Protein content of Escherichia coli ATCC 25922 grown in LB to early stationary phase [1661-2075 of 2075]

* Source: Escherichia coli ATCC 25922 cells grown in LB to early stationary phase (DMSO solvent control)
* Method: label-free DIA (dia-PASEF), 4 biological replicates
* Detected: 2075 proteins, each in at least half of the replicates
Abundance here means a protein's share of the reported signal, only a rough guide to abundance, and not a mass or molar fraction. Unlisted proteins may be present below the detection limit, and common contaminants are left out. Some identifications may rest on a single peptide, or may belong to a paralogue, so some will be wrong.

* sanA: 30 ppm
* dsbE: 30 ppm
* lptF: 30 ppm
* epmC: 30 ppm
* metC: 29 ppm
* ykgE: 29 ppm
* caiB: 29 ppm
* pgpC: 29 ppm
* yoaC: 29 ppm
* ygbI: 29 ppm
* ybcY: 29 ppm
* kbaY: 29 ppm
* yfaZ: 29 ppm
* rlmE: 29 ppm
* yhjD: 29 ppm
* recB: 29 ppm
* ybbO: 29 ppm
* dnaG: 29 ppm
* fadB: 29 ppm
* dcm: 29 ppm
* hdfR: 29 ppm
* potC: 29 ppm
* ybhF: 29 ppm
* narH: 29 ppm
* deaD: 28 ppm
* lptC: 28 ppm
* ftsW: 28 ppm
* rsmB: 28 ppm, found in 3 of 4
* efeU: 28 ppm
* ispE: 28 ppm
* allE: 28 ppm
* rsxG: 28 ppm
* sapD: 28 ppm
* ygeY: 28 ppm
* otnI: 28 ppm
* ycfL: 28 ppm
* metN: 28 ppm
* hexR: 28 ppm
* tnaB: 28 ppm
* msrP: 28 ppm
* mrcA: 27 ppm
* nudL: 27 ppm
* ubiX: 27 ppm
* sbcD: 27 ppm
* csdA: 27 ppm
* nirD: 27 ppm
* adhP: 27 ppm
* ilvN: 27 ppm
* mltA: 27 ppm
* glsA2: 27 ppm
* loiP: 27 ppm
* ybjQ: 27 ppm
* iscR: 27 ppm
* ydcF: 27 ppm
* glrR: 27 ppm
* nupG: 27 ppm
* syd: 27 ppm
* ygfM: 27 ppm
* zntR: 26 ppm
* gsiA: 26 ppm
* yneG: 26 ppm
* yddE: 26 ppm
* betA: 26 ppm
* yjhG: 26 ppm
* dcuS: 26 ppm
* wecF: 26 ppm
* bioH: 26 ppm
* uxuR: 26 ppm
* ilvH: 26 ppm
* slmA: 26 ppm
* lapB: 26 ppm
* hslJ: 26 ppm
* bioD1: 26 ppm
* evgS: 26 ppm
* malG: 26 ppm
* ykgM: 26 ppm
* trmH: 26 ppm
* dpiA: 26 ppm
* envC: 25 ppm
* nth: 25 ppm
* recC: 25 ppm
* glnL: 25 ppm
* hyaB: 25 ppm
* prlF: 25 ppm
* yeiR: 25 ppm
* uppP: 25 ppm
* cnu: 24 ppm
* nudC: 24 ppm
* yedE: 24 ppm
* ypjD: 24 ppm
* fliS: 24 ppm
* znuC: 24 ppm
* epmA: 24 ppm
* ygaV: 24 ppm
* lacA: 24 ppm
* tus: 24 ppm
* pnuC: 24 ppm
* dinD: 24 ppm
* nfo: 24 ppm
* mutL: 24 ppm
* yobB: 24 ppm
* yfhG: 24 ppm
* yegP: 24 ppm, found in 3 of 4
* yegR: 24 ppm
* yqeG: 24 ppm
* yfdX: 24 ppm, found in 3 of 4
* yafS: 24 ppm
* moaD: 24 ppm
* gltB: 24 ppm
* pabC: 23 ppm
* araH: 23 ppm
* mdtK: 23 ppm
* ybbA: 23 ppm
* fucA: 23 ppm
* mdlA: 23 ppm
* bcr: 23 ppm
* atoS: 23 ppm
* yebE: 23 ppm
* artP: 23 ppm
* hdeB: 23 ppm
* yejM: 23 ppm
* fiu: 23 ppm
* zntB: 23 ppm
* yaiL: 23 ppm
* yjjG: 23 ppm
* ybjL: 23 ppm
* rsmF: 23 ppm
* yedF: 23 ppm
* rnt: 22 ppm
* ycbB: 22 ppm
* eutL: 22 ppm
* macA: 22 ppm
* rlhA: 22 ppm
* tolA: 22 ppm
* menE: 22 ppm
* rbsD: 22 ppm
* ypdB: 22 ppm
* tyrA: 22 ppm
* yieH: 22 ppm
* deoR: 22 ppm
* yahK: 22 ppm
* yigI: 22 ppm, found in 3 of 4
* fecA: 21 ppm
* yihI: 21 ppm
* tmk: 21 ppm
* kduD: 21 ppm, found in 3 of 4
* recG: 21 ppm
* mreC: 21 ppm
* cheA: 21 ppm
* lgt: 21 ppm
* yceF: 21 ppm
* oppB: 21 ppm
* cspA: 21 ppm
* fucR: 21 ppm
* bcsE: 21 ppm
* cysC: 21 ppm
* fadD: 20 ppm
* mnmC: 20 ppm
* sseB: 20 ppm, found in 3 of 4
* yqiA: 20 ppm
* bcsQ: 20 ppm
* plsY: 20 ppm
* emrB: 20 ppm
* tilS: 20 ppm
* fimD: 20 ppm
* dnaT: 20 ppm
* rcsD: 20 ppm
* fabY: 20 ppm
* phoB: 20 ppm
* mobB: 20 ppm
* thiM: 19 ppm, found in 3 of 4
* hisH: 19 ppm
* rffG: 19 ppm
* sbcC: 19 ppm
* ydiV: 19 ppm
* gudP: 19 ppm
* yjbQ: 19 ppm
* srlE: 19 ppm, found in 3 of 4
* ubiH: 19 ppm
* glpC: 19 ppm
* ycbX: 19 ppm
* sdiA: 19 ppm
* proY: 19 ppm
* rlmA: 19 ppm
* ybaV: 19 ppm
* nanT: 19 ppm
* wecG: 19 ppm
* yfhH: 19 ppm
* nei: 19 ppm
* leuD: 19 ppm
* yddB: 19 ppm
* rdsA: 19 ppm
* nadK: 19 ppm
* yfeY: 18 ppm
* lpxT: 18 ppm
* osmC: 18 ppm
* gabD: 18 ppm
* ybdZ: 18 ppm
* bioA: 18 ppm
* mdlB: 18 ppm
* yraR: 18 ppm
* lomR: 18 ppm
* hycC: 18 ppm
* yibF: 18 ppm
* btuD: 17 ppm
* yfiH: 17 ppm
* kup: 17 ppm
* holA: 17 ppm
* murP: 17 ppm
* fdhD: 17 ppm
* srkA: 17 ppm
* ampC: 17 ppm
* mscM: 17 ppm
* thiD: 17 ppm
* tatA: 17 ppm
* fimH: 17 ppm
* dam: 17 ppm
* tsaC: 17 ppm, found in 3 of 4
* hslR: 17 ppm
* lpxK: 17 ppm
* pldB: 17 ppm
* yqjG: 17 ppm, found in 3 of 4
* rep: 17 ppm
* argH: 17 ppm
* narP: 17 ppm
* hycA: 17 ppm, found in 3 of 4
* ydbH: 16 ppm
* proX: 16 ppm
* ftsB: 16 ppm
* pqiC: 16 ppm
* lysA: 16 ppm
* tusA: 16 ppm
* fsaB: 16 ppm
* fieF: 16 ppm
* ftsQ: 16 ppm
* ybiV: 16 ppm
* yniB: 16 ppm
* malS: 16 ppm
* tonB: 16 ppm
* yjjU: 16 ppm, found in 3 of 4
* ltnD: 16 ppm
* ftnB: 16 ppm
* yqhC: 16 ppm
* kdsC: 16 ppm
* dgcP: 15 ppm
* rpoS: 15 ppm
* hda: 15 ppm
* smrB: 15 ppm
* ybjI: 15 ppm
* hemH: 15 ppm
* tusC: 15 ppm
* nrfA: 15 ppm
* dkgB: 15 ppm
* gcvA: 15 ppm, found in 3 of 4
* oxc: 15 ppm
* qseB: 15 ppm
* grxA: 15 ppm
* rcnR: 15 ppm
* dsbD: 15 ppm
* dtpA: 14 ppm
* yjbD: 14 ppm
* argB: 14 ppm
* yibQ: 14 ppm
* ilvG: 14 ppm
* rimI: 14 ppm
* ybhR: 14 ppm
* livJ: 14 ppm
* dapF: 14 ppm
* fucK: 14 ppm
* ubiU: 14 ppm
* ybdF: 14 ppm, found in 3 of 4
* rspB: 14 ppm
* gabT: 14 ppm
* malZ: 14 ppm, found in 3 of 4
* yedI: 14 ppm
* trpR: 14 ppm
* rstB: 14 ppm
* zraR: 14 ppm
* tabA: 14 ppm
* xseA: 14 ppm
* ebgR: 14 ppm
* ygeW: 14 ppm
* dinG: 14 ppm
* rimJ: 13 ppm
* cbl: 13 ppm
* pxpB: 13 ppm
* potF: 13 ppm
* murJ: 13 ppm
* ydcI: 13 ppm
* kdpE: 13 ppm
* gcd: 13 ppm
* fadA: 13 ppm
* trmO: 13 ppm
* pdeA: 13 ppm
* gsiC: 12 ppm
* rnd: 12 ppm, found in 3 of 4
* higA: 12 ppm
* ais: 12 ppm
* birA: 12 ppm
* cca: 12 ppm
* eutB: 12 ppm, found in 3 of 4
* actP: 12 ppm
* melR: 12 ppm
* phoH: 12 ppm
* glgX: 12 ppm
* norR: 12 ppm
* recQ: 12 ppm
* tatC: 12 ppm
* tsr: 12 ppm
* ypdA: 12 ppm
* queD: 12 ppm
* agaB: 11 ppm
* srlR: 11 ppm
* mltC: 11 ppm
* yfgG: 11 ppm
* ade: 11 ppm
* ybhB: 11 ppm
* yicI: 11 ppm
* nrdE: 11 ppm
* ytfE: 11 ppm
* gadA: 11 ppm, found in 2 of 4
* endA: 11 ppm
* glrK: 11 ppm
* holB: 10 ppm
* cedA: 10 ppm, found in 3 of 4
* yobH: 10 ppm
* xylB: 10 ppm
* yafV: 10 ppm
* csiE: 10 ppm
* hycD: 10 ppm
* ynhG: 10 ppm
* sdhC: 10 ppm
* prmC: 9.8 ppm
* sufB: 9.6 ppm
* rcsC: 9.5 ppm
* yabI: 9.4 ppm
* yobD: 9.3 ppm
* fepD: 9.2 ppm
* bioB: 9.1 ppm, found in 3 of 4
* narI: 9 ppm, found in 3 of 4
* phoR: 9 ppm
* nudB: 8.9 ppm
* matP: 8.7 ppm
* nuoK: 8.3 ppm, found in 3 of 4
* ydfI: 8.3 ppm, found in 3 of 4
* epmB: 8.2 ppm, found in 3 of 4
* potB: 8.2 ppm, found in 2 of 4
* ygeX: 8.2 ppm
* rimK: 8.2 ppm
* narQ: 8.1 ppm
* spy: 8.1 ppm
* araB: 8.1 ppm
* yieL: 8 ppm, found in 3 of 4
* cysW: 8 ppm, found in 2 of 4
* yidB: 7.9 ppm
* priA: 7.8 ppm
* pdeL: 7.8 ppm
* rof: 7.7 ppm, found in 3 of 4
* ldcC: 7.6 ppm, found in 3 of 4
* yebG: 7.5 ppm
* rfaH: 7.5 ppm
* fsaA: 7.4 ppm, found in 3 of 4
* cheB: 7.3 ppm
* bcsG: 7.2 ppm, found in 2 of 4
* araG: 7.2 ppm, found in 3 of 4
* ydjL: 7.1 ppm
* dusA: 7 ppm
* yoaA: 6.9 ppm, found in 3 of 4
* aes: 6.8 ppm
* kefC: 6.7 ppm, found in 3 of 4
* ybjN: 6.7 ppm, found in 3 of 4
* ycaQ: 6.7 ppm, found in 2 of 4
* truC: 6.5 ppm, found in 3 of 4
* rsmJ: 6.5 ppm
* ygfK: 6.5 ppm
* dinI: 6.5 ppm
* polB: 6.4 ppm, found in 2 of 4
* psuT: 6.3 ppm
* nudK: 6.2 ppm
* potG: 6.1 ppm, found in 3 of 4
* yegU: 6 ppm
* srlD: 5.9 ppm
* ycaL: 5.7 ppm
* yebO: 5.5 ppm, found in 2 of 4
* dgcI: 5.5 ppm
* yecN: 5.5 ppm
* ecnB: 5.5 ppm, found in 3 of 4
* nadD: 5.4 ppm, found in 3 of 4
* yqeA: 5.3 ppm, found in 3 of 4
* priB: 5.3 ppm, found in 3 of 4
* tatD: 5.2 ppm
* mliC: 4.9 ppm, found in 3 of 4
* tmcA: 4.7 ppm, found in 3 of 4
* shiA: 4.7 ppm, found in 2 of 4
* kefG: 4.4 ppm, found in 2 of 4
* wecD: 4.2 ppm, found in 3 of 4
* ymgG: 4.2 ppm, found in 3 of 4
* coaE: 3.7 ppm, found in 2 of 4
* aroP: 3.7 ppm, found in 3 of 4
* yeiI: 3.5 ppm, found in 3 of 4
* paoB: 3.4 ppm, found in 2 of 4
* artQ: 3.4 ppm, found in 2 of 4
* ylaC: 3.4 ppm, found in 3 of 4
* bisC: 3.4 ppm, found in 2 of 4
* ytjB: 3.4 ppm, found in 3 of 4
* rlmD: 3.2 ppm, found in 2 of 4
* nikR: 2.9 ppm, found in 3 of 4
* ygjH: 2.7 ppm, found in 2 of 4
* metAS: 2.6 ppm, found in 2 of 4
* mdoB: 2.5 ppm, found in 2 of 4
* lpxL: 2.4 ppm, found in 2 of 4
* qseC: 2 ppm, found in 2 of 4
* mgtA: 1.8 ppm, found in 2 of 4
* gatZ: 1.6 ppm, found in 2 of 4
* sapB: 1.5 ppm, found in 2 of 4